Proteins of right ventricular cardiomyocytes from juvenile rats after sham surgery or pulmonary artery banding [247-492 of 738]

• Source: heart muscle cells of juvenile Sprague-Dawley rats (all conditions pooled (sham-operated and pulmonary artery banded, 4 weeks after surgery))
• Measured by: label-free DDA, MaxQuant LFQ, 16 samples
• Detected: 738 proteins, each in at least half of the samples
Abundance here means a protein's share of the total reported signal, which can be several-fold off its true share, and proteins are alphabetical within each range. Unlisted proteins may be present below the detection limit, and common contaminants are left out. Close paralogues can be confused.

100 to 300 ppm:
Ak3; Ak4; Aldh7a1; Aldh9a1; Auh; Bckdha; Bdh1; Bsg; Calm3/Calm2/Calm1; Canx; Capza2; Capzb; Cat; Cbr1; Coq6; Ddt; Fabp4; Fhl1; Gdi2; Gfm1; Gpd1; Gys1.
Hnrnpa2b1; Hprt1; Lmna; Mif; Mpc1; Mt-nd1; Ociad1; Pdk1; Pdk2; Pfn1; Pln; Prkar1a; Psma4; Ptgr2; Pyroxd2; Rack1; Rmdn1; Rpl7a; Rplp0; Rplp2; Rps13; Rpsa.
Selenbp1; Serpinh1; Slc8a1; Smpx; Tpt1; Trap1; Wdr1; Ywhah.

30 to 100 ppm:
Adprhl1; Akr1c15; Anxa2; Aprt; Arf1/Arf3/Arf2; Arhgdia; Arl6ip5; Arl8b; Atad1; Atic; Atp1a2/Atp1a3.
Atp5if1; Bpnt1; Calr; Cap2; Cav1; Cavin2; Cavin4; Cct2; Cct3; Cdc42; Cdh2.
Cfl1; Clic4; Clip1; Coq3; Coq7; Cryz; Ctsd; Cyb5r3; Dnm1l; Dstn; Dync1h1.
Dynll2/Dynll1; Eef1a1; Eef1d; Eef1g; Ehd1; Eif3a; Eif4a2; Esd; Fahd1; Fahd2a; Fis1.
Fkbp1a; Gdi1; Glo1; Gmpr; Gnas; Gnb2; Grpel1; Gstk1; Gstp1; Gstz1; Gyg1.
Hcrtr2; Hk2; Hmgcl; Hnrnpk; Hsd17b4; Hsp90aa1; Hsp90b1; Hspb2; Hspb8; Jph2; Kyat3.
Lamb2; Lmnb1; Lrp4; Lypla1; Map4; Marf1; Micos10; Mlycd; Mt-atp8; Mt-nd2; Mtr.
Myl6; Mylk3; Myo9a; Nceh1; Nfs1; Oat; Ola1; P11517 (Hemoglobin subunit beta-2); Pbxip1; Pcmt1; Pdia6.
Pdp1; Pecr; Plce1; Pmpca; Ppp1cb/Ppp1ca; Ppp2ca/Ppp2cb; Prkaca/Prkacb; Psme1; Ptgr1; Ptpn11; Q642A4 (UPF0598 protein C8orf82 homolog).
Rab11b/Rab11a; Rab1b; Rap1a/Rap1b; Reep5; Rpl10; Rpl10a; Rpl11; Rpl13; Rpl14; Rpl15; Rpl18.
Rpl19; Rpl21; Rpl22; Rpl23; Rpl27; Rpl30; Rpl4; Rpl5; Rpl6; Rpl7; Rpl8.
Rpl9; Rplp1; Rps10; Rps14; Rps16; Rps18; Rps19; Rps2; Rps20; Rps3; Rps3a.
Rps4x; Rps6; Rps7; Rps8; Sccpdh; Scp2; Sdhd; Sh3kbp1; Slc16a1; Slmap; Sod1.
Sorbs2; Spryd4; Stip1; Suox; Synpo2; Tanc2; Tdrd9; Tfrc; Timm21; Timm44; Timm8a.
Timm9; Tmem38a; Tomm22; Tpp2; Tsfm; Tuba1b; Txn; Txn2; Uba1; Ube2n; Vamp2/Vamp3.
Vapa; Ywhab.

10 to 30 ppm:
Clybl; Ddah1; Fam210a; Flot1; Gnai2/Gnai1/Gnai3; H1-0; Hspa4; Hspb7; Msn; Pmpcb; Ppib; Psma6; Psmb6; Rab2a; Rock1; Rpl17; Rpl18a; Rpl31; Rpl32; Rpl35; Rps11; Rps15a; Rps24.
Rps28; Rps9; Sirt5; Smim20.